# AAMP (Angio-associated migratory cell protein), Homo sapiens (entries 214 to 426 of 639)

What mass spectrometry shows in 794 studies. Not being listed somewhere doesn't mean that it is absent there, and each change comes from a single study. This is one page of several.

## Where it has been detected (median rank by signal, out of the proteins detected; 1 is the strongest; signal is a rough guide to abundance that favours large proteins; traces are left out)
* AsPC-1 cells	no. 2800 of 6700 (1 study)
* Ewing sarcoma xenograft tumors (Homo sapiens with Mus musculus)	no. 2600 of 5600 (1 study)
* SNU-423 cells	no. 2800 of 6600 (1 study)
* KM12C cells	no. 2800 of 6800 (1 study)
* urothelial cells (Homo sapiens with BK polyomavirus)	no. 3000 of 7500 (1 study)
* A673 cells	no. 2700 of 5900 (2 studies, 2300 to 3000)
* tumor pericytes	no. 2600 of 5600 (1 study)
* CHME3 cells	no. 2100 of 3800 (1 study)
* granulosa cells	no. 2500 of 5200 (2 studies, 2100 to 2800)
* 22Rv1 cells	no. 2700 of 6000 (4 studies, 1500 to 3500)
* KARPAS-45 cells	no. 2000 of 3400 (1 study)
* MDA-MB-468 cells	no. 2900 of 6700 (3 studies, 2600 to 3900)
* IGROV1 cells	no. 2500 of 5200 (1 study)
* HT-29 cells	no. 3000 of 7500 (5 studies, 1400 to 4700)
* microglia	no. 3000 of 7200 (1 study)
* LOUCY cells	no. 2100 of 3600 (1 study)
* urothelial cells	no. 3100 of 7500 (1 study)
* SK-N-BE(2) cells	no. 2900 of 6800 (2 studies, 2700 to 3100)
* PL-21 cells	no. 2700 of 5700 (1 study)
* HCT-15 cells	no. 2700 of 5900 (2 studies, 1800 to 3600)
* iPSC-derived neurons	no. 3000 of 7400 (4 studies, 1600 to 4400)
* TIG-3 cells	no. 2900 of 6700 (1 study)
* U251 cells	no. 2900 of 6600 (2 studies, 2100 to 3700)
* HBEC3-KT cells	no. 2400 of 4600 (1 study)
* MKL-1 cells (Homo sapiens with Merkel cell polyomavirus)	no. 2200 of 3900 (1 study)
* CD8+ T cells	no. 1900 of 2900 (1 study)
* MDA-MB-415 cells	no. 2300 of 4000 (1 study)
* iPSC-derived dopaminergic neurons	no. 3400 of 8800 (1 study)
* gingival fibroblasts (Homo sapiens with Human alphaherpesvirus 1)	no. 2600 of 5200 (1 study)
* MCF7 and T47D cells	no. 3100 of 7400 (1 study)
* BEAS-2B cells	no. 2600 of 5200 (2 studies, 1800 to 3400)
* UPMD2 cells	no. 2000 of 3200 (1 study)
* THP-1 macrophages (Homo sapiens with Vaccinia virus)	no. 3100 of 7200 (1 study)
* skin fibroblasts	no. 2600 of 5100 (4 studies, 2300 to 2800)
* SCC61 cells	no. 2100 of 3300 (1 study)
* iPSC-derived cardiac cells	no. 3000 of 6800 (1 study)
* A549-ACE2 cells	no. 2800 of 5700 (3 studies, 1300 to 2800)
* A549-ACE2 cells (Homo sapiens with Severe acute respiratory syndrome coronavirus 2)	no. 2800 of 5700 (3 studies, 1400 to 2900)
* brain microvascular endothelial cells	no. 2600 of 4900 (5 studies, 2100 to 3800)
* lung microvascular endothelial cells	no. 2500 of 4600 (1 study)
* gastric cancer cell lines	no. 3200 of 7500 (1 study)
* SeAx cells	no. 2200 of 3500 (1 study)
* iPSC-derived retinal pigment epithelium	no. 3200 of 7600 (1 study)
* NB1 cells	no. 3400 of 8300 (2 studies, 3100 to 3600)
* ALL-SIL cells	no. 2100 of 3300 (1 study)
* colorectal cancer organoids	no. 2900 of 6300 (2 studies, 2500 to 3400)
* primary hepatocytes	no. 2700 of 5400 (2 studies, 2700 to 2800)
* SW480 and SW620 cells	no. 2200 of 3700 (1 study)
* RS4;11 cells	no. 2800 of 5800 (1 study)
* D283 Med cells	no. 3600 of 9600 (1 study)
* HCCLM3 cells	no. 2800 of 5800 (1 study)
* GAMG cells	no. 3100 of 7000 (2 studies, 2800 to 3400)
* OCI-AML5 cells	no. 2900 of 5900 (1 study)
* NBL-S cells	no. 2300 of 3900 (1 study)
* SK-BR-3 cells	no. 2800 of 5700 (2 studies, 2500 to 3100)
* iPSC-derived cardiomyocytes	no. 3000 of 6400 (4 studies, 2100 to 3600)
* liver sinusoidal endothelial cells	no. 3100 of 6800 (1 study)
* sperm	no. 3100 of 6800 (2 studies, 2500 to 3700)
* A431/CCKBR cells	no. 2200 of 3500 (1 study)
* H4 neuroglioma cells	no. 2200 of 3500 (1 study)
* SD-1 cells	no. 2900 of 5700 (1 study)
* cancer cell lines	no. 3200 of 6900 (2 studies, 2900 to 3500)
* 1BR3-hTERT cells	no. 3300 of 7400 (1 study)
* mammary xenograft tumor (Homo sapiens with Mus musculus)	no. 3400 of 8100 (1 study)
* organotypic epidermis	no. 3100 of 6700 (1 study)
* JeKo-1 cells	no. 2800 of 5500 (1 study)
* SUM159PT cells	no. 3000 of 6000 (4 studies, 2000 to 3700)
* fibroblasts	no. 3200 of 7000 (4 studies, 3100 to 4900)
* iPSC-derived endothelial cells	no. 3100 of 6700 (1 study)
* prostate cancer organoids	no. 3200 of 7100 (1 study)
* C-28/I2 cells	no. 2400 of 3800 (1 study)
* skin tumor	no. 3100 of 6500 (1 study)
* MM.1S cells	no. 2900 of 5900 (7 studies, 2700 to 3400)
* HCC1937 cells	no. 2500 of 4100 (1 study)
* metastatic pancreatic ductal adenocarcinoma tumor	no. 3200 of 7000 (1 study)
* cultured breast cell line	no. 3200 of 6900 (1 study)
* OCI-Ly1 cells	no. 3400 of 7900 (1 study)
* HUVEC	no. 3300 of 7500 (4 studies, 2700 to 4000)
* Hep3B2.1-7 cells	no. 3100 of 6600 (1 study)
* MM6 cells	no. 3000 of 5900 (1 study)
* UM-UC-3 cells	no. 2800 of 5200 (1 study)
* 451Lu cells	no. 2400 of 4000 (1 study)
* leukemic stem/progenitor cells	no. 3400 of 7800 (1 study)
* melanoma	no. 3300 of 7300 (3 studies, 1800 to 4700)
* low-grade serous ovarian carcinoma cell lines	no. 2900 of 5500 (1 study)
* fibroblasts (Homo sapiens with Human betaherpesvirus 5)	no. 3200 of 6900 (1 study)
* urothelial tumoroids	no. 2400 of 3800 (1 study)
* renal proximal tubular epithelial cells (Homo sapiens with BK polyomavirus)	no. 3400 of 7500 (1 study)
* HPAF-II cells	no. 2700 of 4900 (1 study)
* QH cells	no. 2300 of 3500 (1 study)
* HFFF2 cells (Homo sapiens with Human betaherpesvirus 5)	no. 3200 of 6800 (1 study)
* BE(2)-C cells	no. 2900 of 5400 (2 studies, 1900 to 3900)
* LS180 cells	no. 4100 of 11000 (1 study)
* lung	no. 3900 of 9800 (2 studies, 3400 to 4400)
* SU.86.86 cells	no. 3500 of 7900 (1 study)
* induced neurons	no. 3300 of 6900 (4 studies, 2100 to 3800)
* kidney tubular epithelial cells	no. 3800 of 9200 (1 study)
* DAOY cells	no. 3000 of 5900 (2 studies, 2700 to 3400)
* HGEK-16 gingival keratinocytes (Homo sapiens with Aggregatibacter aphrophilus with Aggregatibacter actinomycetemcomitans)	no. 2300 of 3300 (1 study)
* SET-2 cells	no. 3000 of 5900 (1 study)
* OCI-AML3 cells	no. 2900 of 5200 (2 studies, 2600 to 3200)
* A549-ACE2 cells (Homo sapiens with Severe acute respiratory syndrome-related coronavirus)	no. 3000 of 5700 (1 study)
* memory T cells	no. 3000 of 5500 (1 study)
* soleus muscle	no. 2400 of 3600 (1 study)
* BT40 cells	no. 2700 of 4600 (1 study)
* Expi293F cells	no. 2300 of 3400 (1 study)
* TEX cells	no. 3300 of 6800 (1 study)
* pleura	no. 3000 of 5500 (1 study)
* renal proximal tubular epithelial cells	no. 3500 of 7500 (1 study)
* white matter	no. 3400 of 6900 (1 study)
* fibroblasts (Homo sapiens with human cytomegalovirus)	no. 3300 of 6600 (1 study)
* hTERT RPE-1 cells	no. 3400 of 7100 (3 studies, 2500 to 3900)
* stem cell-derived cardiomyocyte aggregates	no. 2600 of 4000 (1 study)
* DLD-1 cells	no. 2600 of 4200 (6 studies, 1600 to 3400)
* dental pulp stem cells	no. 2700 of 4400 (1 study)
* tumor	no. 3200 of 6200 (1 study)
* MFM223 and MDA-MB-231 cells	no. 3400 of 6900 (1 study)
* BT-549 cells	no. 3500 of 7200 (2 studies, 3100 to 3900)
* AMO-1 cells	no. 2600 of 3900 (2 studies, 1600 to 3600)
* dermal fibroblasts	no. 3200 of 5900 (5 studies, 1800 to 3500)
* vertebra bone marrow	no. 3000 of 5400 (1 study)
* SK-OV-3 cells	no. 2900 of 4900 (2 studies, 2400 to 3300)
* MUTZ-3 cells	no. 2700 of 4200 (1 study)
* bronchial epithelial cells	no. 3100 of 5500 (1 study)
* N/TERT keratinocytes	no. 2900 of 4700 (1 study)
* pericytes	no. 3400 of 6500 (1 study)
* OKF6/TERT1 cells	no. 2700 of 4100 (1 study)
* Mono-Mac-6 cells	no. 3200 of 6000 (1 study)
* LM3 cells	no. 3000 of 5300 (1 study)
* HFFF-TERT fibroblasts (Homo sapiens with Vaccinia virus)	no. 3500 of 6900 (2 studies, 2800 to 4200)
* intermediate monocytes	no. 2700 of 4100 (1 study)
* NALM-6 cells	no. 3800 of 8100 (1 study)
* bone marrow plasma cells	no. 2600 of 3900 (1 study)
* THP-1 macrophages	no. 3100 of 5500 (6 studies, 1500 to 3400)
* H441 cells	no. 3700 of 7700 (2 studies)
* differentiated neural progenitor cells	no. 3200 of 5900 (1 study)
* prefrontal cortex	no. 3900 of 8500 (1 study)
* monocytes	no. 2600 of 3900 (1 study)
* SiHa cells (Homo sapiens with Human papillomavirus type 16)	no. 2600 of 3900 (1 study)
* Huh7 xenograft tumor (Homo sapiens with Mus musculus)	no. 2800 of 4400 (1 study)
* MDA-MB-231-LM2 cells	no. 3200 of 5600 (1 study)
* iPSC-derived midbrain progenitor cells	no. 3500 of 6700 (1 study)
* HFFF-TERT fibroblasts	no. 3500 of 6900 (2 studies, 2900 to 4200)
* mobilized peripheral blood CD34+ cells	no. 3900 of 8300 (1 study)
* Capan-2 cells	no. 3000 of 4900 (1 study)
* CD34+ hematopoietic stem/progenitor cells	no. 3600 of 7000 (1 study)
* diffuse intrinsic pontine glioma cells	no. 2600 of 3800 (1 study)
* limbal epithelial stem cells	no. 2700 of 4100 (1 study)
* CaOV3 cells	no. 3000 of 5000 (1 study)
* AML cells	no. 3300 of 5800 (4 studies, 2800 to 4000)
* JJN-3 cells	no. 3900 of 8400 (1 study)
* keratinocytes	no. 3000 of 4900 (1 study)
* pericytes (Homo sapiens with Human immunodeficiency virus 1 with Severe acute respiratory syndrome coronavirus 2)	no. 3500 of 6500 (1 study)
* left ventricle	no. 3500 of 6700 (2 studies, 2900 to 4200)
* H460 cells	no. 3500 of 6500 (1 study)
* foreskin fibroblasts	no. 3700 of 7200 (1 study)
* iPSC-derived macrophages	no. 4100 of 9100 (1 study)
* SKOV3-IP1 cells	no. 3400 of 6300 (1 study)
* iPSC-derived cortical neurons	no. 3200 of 5500 (2 studies)
* breast tumor	no. 3600 of 6700 (1 study)
* acute myeloid leukemia cells	no. 2800 of 4300 (1 study)
* OVSAHO cells	no. 3100 of 5000 (1 study)
* cardiac organoids	no. 3500 of 6600 (1 study)
* iPSC-derived astrocytes	no. 3600 of 6900 (3 studies, 2300 to 4400)
* iPSC-derived midbrain dopaminergic neurons	no. 3600 of 6800 (2 studies, 3300 to 3900)
* PEO1 cells	no. 3500 of 6300 (1 study)
* aortic smooth muscle cells	no. 3200 of 5300 (1 study)
* articular chondrocytes	no. 3700 of 7200 (1 study)
* pericytes (Homo sapiens with Severe acute respiratory syndrome coronavirus 2)	no. 3600 of 6500 (1 study)
* heart	no. 2900 of 4200 (1 study)
* CD8+ CAR-T cells	no. 3500 of 6400 (1 study)
* HEL cells	no. 3300 of 5500 (1 study)
* mesenchymal stem cells	no. 3800 of 7200 (2 studies, 3000 to 4500)
* HFFF-TERT fibroblasts (Homo sapiens with Human betaherpesvirus 5)	no. 3800 of 7000 (2 studies, 3500 to 4000)
* Kasumi-1 cells	no. 3200 of 5000 (2 studies, 2800 to 3600)
* peripheral blood mononuclear cells	no. 3600 of 6300 (3 studies, 2700 to 4200)
* testis	no. 3400 of 5700 (1 study)
* bronchial epithelial cells (Homo sapiens with Severe acute respiratory syndrome-related coronavirus)	no. 3300 of 5400 (1 study)
* ME-1 cells	no. 3400 of 5800 (1 study)
* KM12 cells	no. 3300 of 5500 (2 studies, 2600 to 4100)
* aortic endothelial cells	no. 4200 of 8600 (1 study)
* VCaP cells	no. 3600 of 6300 (2 studies, 3300 to 3800)
* KM12SM cells	no. 3700 of 6700 (1 study)
* dermal microvascular endothelial cells	no. 3700 of 6700 (2 studies, 3200 to 4200)
* cortical organoids	no. 3100 of 4700 (2 studies, 2200 to 4000)
* SaOS-2 cells	no. 3800 of 7000 (1 study)
* cardiac endothelial cells	no. 4200 of 8400 (1 study)
* breast	no. 3700 of 6600 (2 studies, 2900 to 4500)
* KURAMOCHI cells	no. 3200 of 5100 (1 study)
* synovial membrane	no. 3800 of 7000 (1 study)
* COR-L24 cells	no. 4200 of 8500 (1 study)
* umbilical vein endothelial cells	no. 3600 of 6200 (2 studies, 3500 to 3700)
* lentoid bodies	no. 4300 of 8700 (1 study)
* iPSC-derived neuronal cells	no. 4000 of 7600 (1 study)
* cerebral cortex	no. 3600 of 6100 (2 studies, 3300 to 3800)
* ARPE-19 cells	no. 4200 of 8300 (1 study)
* brain endothelial cells	no. 4300 of 8500 (1 study)
* OECM-1 cells	no. 3800 of 6700 (1 study)
* PNT1A cells	no. 3400 of 5300 (1 study)
* LNCaP cells	no. 3800 of 6600 (3 studies, 2500 to 6100)
* myocardium	no. 3600 of 6000 (1 study)
* colon mucosa	no. 3300 of 4900 (1 study)
* endothelial colony forming cells	no. 4300 of 8300 (1 study)
* A549 cells (Homo sapiens with Human adenovirus C serotype 5)	no. 3500 of 5600 (1 study)
* bronchial epithelial cells (Homo sapiens with Severe acute respiratory syndrome coronavirus 2)	no. 3500 of 5400 (1 study)
* lung adenocarcinoma cells	no. 4000 of 7100 (2 studies, 3200 to 4800)
* pancreatic tumor	no. 4300 of 8200 (2 studies, 3500 to 5200)
* pancreatic islets	no. 3600 of 5800 (2 studies, 2500 to 4700)
* KBM-7 cells	no. 4100 of 7500 (1 study)
* lung endothelial cells	no. 4400 of 8500 (1 study)
* OE33 cells	no. 3500 of 5500 (1 study)
* naive T cells	no. 3500 of 5400 (1 study)
* midbrain organoids	no. 3800 of 6300 (1 study)